**Yp1, Vitellogenin-1 in Drosophila melanogaster**

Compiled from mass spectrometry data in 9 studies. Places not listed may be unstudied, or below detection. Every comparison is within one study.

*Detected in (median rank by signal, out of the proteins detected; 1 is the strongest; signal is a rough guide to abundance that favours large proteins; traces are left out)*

• embryo [rank 1 of 1600 (1 study)]
• preblastoderm embryo extract [rank 14 of 2500 (1 study)]
• female reproductive tract [rank 200 of 1700 (1 study)]
• head [rank 820 of 3200 (2 studies, 35 to 1600)]

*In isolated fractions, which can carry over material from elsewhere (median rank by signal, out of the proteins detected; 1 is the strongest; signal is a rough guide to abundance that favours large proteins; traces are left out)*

• embryo, nuclear matrix [rank 67 of 1300 (1 study)]
• brain, mitochondria [rank 180 of 2000 (1 study)]

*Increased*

• P. entomophila infection (16 h) vs uninfected, in dissected guts of adult female Drosophila melanogaster: 2.5-fold (n=5)
• salm knockdown vs wild type, in indirect flight muscles of adult Drosophila melanogaster: 4.9-fold (n=2)

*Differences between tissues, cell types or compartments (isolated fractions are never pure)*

• jump muscle vs flight muscle, in Drosophila melanogaster: 1.6-fold higher (n=2)